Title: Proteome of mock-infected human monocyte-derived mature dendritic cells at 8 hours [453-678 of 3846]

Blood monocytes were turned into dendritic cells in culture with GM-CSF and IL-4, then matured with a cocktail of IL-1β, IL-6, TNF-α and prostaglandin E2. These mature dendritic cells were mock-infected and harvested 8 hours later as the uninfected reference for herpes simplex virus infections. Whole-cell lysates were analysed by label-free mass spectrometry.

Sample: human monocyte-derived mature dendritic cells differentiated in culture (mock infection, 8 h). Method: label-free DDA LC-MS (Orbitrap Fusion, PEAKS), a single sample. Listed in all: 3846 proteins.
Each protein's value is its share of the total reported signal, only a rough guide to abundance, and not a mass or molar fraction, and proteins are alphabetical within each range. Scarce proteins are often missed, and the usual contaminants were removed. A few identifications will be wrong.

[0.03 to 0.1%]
- Alpha-centractin (ACTR1A)
- ADP-dependent glucokinase (ADPGK)
- Aminoacyl tRNA synthase complex-interacting multifunctional protein 1 (AIMP1)
- ATP synthase F(1) complex subunit gamma, mitochondrial (ATP5F1C)
- ATP synthase F(0) complex subunit g, mitochondrial (ATP5MG)
- ATP synthase peripheral stalk subunit F6, mitochondrial (ATP5PF)
- V-type proton ATPase subunit E 1 (ATP6V1E1)
- Barrier-to-autointegration factor (BANF1)
- BH3-interacting domain death agonist (BID)
- Complement component 1 Q subcomponent-binding protein, mitochondrial (C1QBP)
- Carbonyl reductase [NADPH] 1 (CBR1)
- C-C motif chemokine 17 (CCL17)
- T-complex protein 1 subunit delta (CCT4)
- T-complex protein 1 subunit eta (CCT7)
- CD59 glycoprotein (CD59)
- T-lymphocyte activation antigen CD86 (CD86)
- Tetraspanin (CD9)
- Cytidine deaminase (CDA)
- Protein CDV3 homolog (CDV3)
- Protein canopy homolog 3 (CNPY3)
- Coatomer subunit beta (COPB1)
- EF-hand domain-containing protein D2 (EFHD2)
- Eukaryotic translation initiation factor 2 subunit 1 (EIF2S1)
- Elongin-B (ELOB)
- Bifunctional glutamate/proline--tRNA ligase (EPRS1)
- ERO1-like protein alpha (ERO1A)
- Endoplasmic reticulum resident protein 44 (ERP44)
- Peptidyl-prolyl cis-trans isomerase FKBP2 (FKBP2)
- RNA-binding protein FUS (FUS)
- Lysosomal alpha-glucosidase (GAA)
- Guanine nucleotide-binding protein subunit alpha-13 (GNA13)
- Aspartate aminotransferase, mitochondrial (GOT2)
- GDH/6PGL endoplasmic bifunctional protein (H6PD)
- Hexokinase-3 (HK3)
- High mobility group protein HMG-I/HMG-Y (HMGA1)
- Hydroxymethylglutaryl-CoA synthase, cytoplasmic (HMGCS1)
- Heterogeneous nuclear ribonucleoprotein U-like protein 2 (HNRNPUL2)
- Integrin alpha-M (ITGAM)
- Far upstream element-binding protein 2 (KHSRP)
- Kynureninase (KYNU)
- Vesicular integral-membrane protein VIP36 (LMAN2)
- Uncharacterized protein (LOC102724023)
- Leucine-rich repeat-containing protein 59 (LRRC59)
- Leucine-rich repeat flightless-interacting protein 1 (LRRFIP1)
- Mitogen-activated protein kinase 1 (MAPK1)
- S-adenosylmethionine synthase isoform type-2 (MAT2A)
- NAD-dependent malic enzyme, mitochondrial (ME2)
- Myeloid-derived growth factor (MYDGF)
- Alpha-soluble NSF attachment protein (NAPA)
- Asparagine--tRNA ligase, cytoplasmic (NARS1)
- Acyl carrier protein, mitochondrial (NDUFAB1)
- Non-POU domain-containing octamer-binding protein (NONO)
- Proliferation-associated protein 2G4 (PA2G4)
- Pyruvate dehydrogenase E1 component subunit beta, mitochondrial (PDHB)
- ATP-dependent 6-phosphofructokinase, platelet type (PFKP)
- Phosphopentomutase (PGM2)
- Protein arginine N-methyltransferase 1 (PRMT1)
- Proteasome subunit beta type-2 (PSMB2)
- Proteasome subunit beta type-3 (PSMB3)
- 26S proteasome non-ATPase regulatory subunit 2 (PSMD2)
- Tyrosine-protein phosphatase non-receptor type 1 (PTPN1)
- Apoptosis-associated speck-like protein containing a CARD (PYCARD)
- Ras-related protein Rab-1A (RAB1A)
- UV excision repair protein RAD23 homolog B (RAD23B)
- RNA-binding protein Raly (RALY)
- Ras association domain-containing protein 2 (RASSF2)
- RNA-binding protein 3 (RBM3)
- Receptor expression-enhancing protein 5 (REEP5)
- 60S ribosomal protein L14 (RPL14)
- 60S ribosomal protein L27a (RPL27A)
- Large ribosomal subunit protein uL4 (RPL4)
- Dolichyl-diphosphooligosaccharide--protein glycosyltransferase subunit 2 (RPN2)
- Small ribosomal subunit protein uS17 (RPS11)
- Small ribosomal subunit protein eS4, X isoform (RPS4X)
- 40S ribosomal protein S9 (RPS9)
- SERPINE1 mRNA-binding protein 1 (SERBP1)
- Serpin B6 (SERPINB6)
- Tyrosine-protein phosphatase non-receptor type substrate 1 (SIRPA)
- Small nuclear ribonucleoprotein-associated proteins B and B' (SNRPB)
- Small nuclear ribonucleoprotein Sm D2 (SNRPD2)
- Single-stranded DNA-binding protein, mitochondrial (SSBP1)
- Signal transducer and activator of transcription 5A (STAT5A)
- Synaptogyrin-2 (SYNGR2)
- Transferrin receptor protein 1 (TFRC)
- Transmembrane emp24 domain-containing protein 10 (TMED10)
- Cytochrome b-c1 complex subunit 6, mitochondrial (UQCRH)
- Vesicle-associated membrane protein-associated protein A (VAPA)
- Vacuolar protein sorting-associated protein 29 (VPS29)
- 5'-3' exoribonuclease 1 (XRN1)

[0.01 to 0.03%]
- Costars family protein ABRACL (ABRACL)
- Acyl-coenzyme A thioesterase 9, mitochondrial (ACOT9)
- Actin, cytoplasmic 1 (ACTB)
- Alcohol dehydrogenase class-3 (ADH5)
- Arf-GAP domain and FG repeat-containing protein 2 (AGFG2)
- Activator of 90 kDa heat shock protein ATPase homolog 1 (AHSA1)
- Apoptosis-inducing factor 1, mitochondrial (AIFM1)
- Aldo-keto reductase family 1 member B1 (AKR1B1)
- Polyunsaturated fatty acid lipoxygenase ALOX15B (ALOX15B)
- THO complex subunit 4 (ALYREF)
- AP-1 complex subunit beta-1 (AP1B1)
- AP-1 complex subunit mu-1 (AP1M1)
- Archain 1 isoform CRA_a (ARCN1)
- ADP-ribosylation factor 4 (ARF4)
- AT-rich interactive domain-containing protein 1B (ARID1B)
- Beta-arrestin-1 (ARRB1)
- ATP synthase F(1) complex subunit delta, mitochondrial (ATP5F1D)
- ATP synthase F(0) complex subunit e, mitochondrial (ATP5ME)
- V-type proton ATPase subunit C 1 (ATP6V1C1)
- Apoptosis regulator BAX (BAX)
- Carbonic anhydrase 2 (CA2)
- Calpain-2 catalytic subunit (CAPN2)
- CUGBP Elav-like family member 2 (CELF2)
- UMP-CMP kinase (CMPK1)
- Coatomer subunit alpha (COPA)
- Coatomer subunit beta' (COPB2)
- Cytochrome c oxidase subunit 5A mitochondrial (COX5A)
- Cytochrome c oxidase subunit 7A2, mitochondrial (COX7A2)
- Cathepsin B (CTSB)
- NADPH oxidase 2 (CYBB)
- CYFIP-related Rac1 interactor A (CYRIA)
- Aspartate--tRNA ligase, cytoplasmic (DARS1)
- DAZ-associated protein 1 (DAZAP1)
- Dynactin subunit 2 (DCTN2)
- Probable ATP-dependent RNA helicase DDX17 (DDX17)
- Dehydrogenase/reductase SDR family member 7 (DHRS7)
- ATP-dependent RNA helicase A (DHX9)
- DnaJ homolog subfamily B member 11 (DNAJB11)
- Dipeptidyl peptidase 3 (DPP3)
- Cytoplasmic dynein 1 intermediate chain 2 (DYNC1I2)
- Eukaryotic translation initiation factor 3 subunit I (EIF3I)
- Eukaryotic translation initiation factor 4E (EIF4E)
- Eukaryotic translation initiation factor 4 gamma 1 (EIF4G1)
- Eukaryotic translation initiation factor 6 (EIF6)
- ELAV-like protein 1 (ELAVL1)
- Elongin-C (ELOC)
- Epidermal growth factor receptor substrate 15 (EPS15)
- Enhancer of rudimentary homolog (ERH)
- Electron transfer flavoprotein subunit beta (ETFB)
- Persulfide dioxygenase ETHE1, mitochondrial (ETHE1)
- Junctional adhesion molecule A (F11R)
- Galactose mutarotase (GALM)
- Grancalcin (GCA)
- Glutamine--fructose-6-phosphate aminotransferase [isomerizing] 1 (GFPT1)
- Lactoylglutathione lyase (GLO1)
- Guanine nucleotide-binding protein subunit beta-4 (GNB4)
- Glycerol-3-phosphate dehydrogenase [NAD(+)], cytoplasmic (GPD1)
- Growth factor receptor-bound protein 2 (GRB2)
- G-rich sequence factor 1 (GRSF1)
- Eukaryotic peptide chain release factor GTP-binding subunit ERF3A (GSPT1)
- Histone H1.5 (H1-5)
- Histone H2A.Z (H2AZ1)
- HLA class II histocompatibility antigen, DM beta chain (HLA-DMB)
- Heterogeneous nuclear ribonucleoprotein D-like (HNRNPDL)
- Heterogeneous nuclear ribonucleoprotein L (HNRNPL)
- 3-hydroxyacyl-CoA dehydrogenase type-2 (HSD17B10)
- Inosine-5'-monophosphate dehydrogenase (IMPDH1)
- Interferon regulatory factor 4 (IRF4)
- BTB/POZ domain-containing protein KCTD12 (KCTD12)
- KH domain-containing, RNA-binding, signal transduction-associated protein 1 (KHDRBS1)
- Lysosome-associated membrane glycoprotein 2 (LAMP2)
- Ragulator complex protein LAMTOR1 (LAMTOR1)
- Acyl-protein thioesterase 1 (LYPLA1)
- Lysosomal alpha-mannosidase (MAN2B1)
- Amine oxidase [flavin-containing] A (MAOA)
- Methionine adenosyltransferase 2 subunit beta (MAT2B)
- Methyltransferase-like protein 7A (METTL7A)
- Methylmalonyl-CoA mutase, mitochondrial (MMUT)
- MOB kinase activator 1A (MOB1A)
- Cytochrome c oxidase subunit 2 (MT-CO2)
- Unconventional myosin-If (MYO1F)
- Nuclear factor NF-kappa-B p100 subunit (NFKB2)
- Protein Niban 2 (NIBAN2)
- Puromycin-sensitive aminopeptidase (NPEPPS)
- Vesicle-fusing ATPase (NSF)
- Platelet-activating factor acetylhydrolase IB subunit alpha2 (PAFAH1B2)
- Protein-L-isoaspartate O-methyltransferase (PCMT1)
- Programmed cell death 6-interacting protein (PDCD6IP)
- Prefoldin subunit 4 (PFDN4)
- 14 kDa phosphohistidine phosphatase (PHPT1)
- Phosphatidylinositol 4-kinase type 2-alpha (PI4K2A)
- Phosphatidylinositol transfer protein beta isoform (PITPNB)
- Serine/threonine-protein phosphatase PP1-beta catalytic subunit (PPP1CB)
- Protein phosphatase 1 regulatory subunit 14A (PPP1R14A)
- Phostensin (PPP1R18)
- Protein kinase C delta type (PRKCD)
- 26S protease regulatory subunit 6A (PSMC3)
- 26S proteasome non-ATPase regulatory subunit 1 (PSMD1)
- 26S proteasome non-ATPase regulatory subunit 11 (PSMD11)
- Receptor-type tyrosine-protein phosphatase C (PTPRC)
- Ras-related protein Rab-10 (RAB10)
- Ras-related protein Rab-2A (RAB2A)
- Ran-specific GTPase-activating protein (RANBP1)
- Ras-related protein Rap-1A (RAP1A)
- Large ribosomal subunit protein uL16 (RPL10)
- Ribosomal protein L15 (RPL15)
- Large ribosomal subunit protein eL27 (RPL27)
- Large ribosomal subunit protein eL29 (RPL29)
- 60S ribosomal protein L30 (RPL30)
- 60S ribosomal protein L32 (RPL32)
- Large ribosomal subunit protein eL38 (RPL38)
- Small ribosomal subunit protein eS10 (RPS10)
- Small ribosomal subunit protein uS15 (RPS13)
- Small ribosomal subunit protein uS11 (RPS14)
- Small ribosomal subunit protein uS9 (RPS16)
- Small ribosomal subunit protein uS13 (RPS18)
- Small ribosomal subunit protein eS24 (RPS24)
- Sterol carrier protein 2 (SCP2)
- Succinate dehydrogenase [ubiquinone] flavoprotein subunit mitochondrial (SDHA)
- Vesicle-trafficking protein SEC22b (SEC22B)
- Septin-6 (SEPTIN6)
- Septin-9 (SEPTIN9)
- Sorting nexin-2 (SNX2)
- Sorcin (SRI)
- Serine/arginine-rich-splicing factor 2 (SRSF2)
- Serine/arginine-rich-splicing factor 7 (SRSF7)
- Lupus La protein (SSB)
- Translocon-associated protein subunit alpha (SSR1)
- Heterogeneous nuclear ribonucleoprotein Q (SYNCRIP)
- Tapasin (TAPBP)
- Tubulin-specific chaperone A (TBCA)
- Lamina-associated polypeptide 2, isoforms beta/gamma (TMPO)
- Thioredoxin-related transmembrane protein 1 (TMX1)
- Tumor necrosis factor alpha-induced protein 2 (TNFAIP2)
- General vesicular transport factor p115 (USO1)
- Vacuolar protein sorting-associated protein 26A (VPS26A)
- WAS/WASL-interacting protein family member 1 (WIPF1)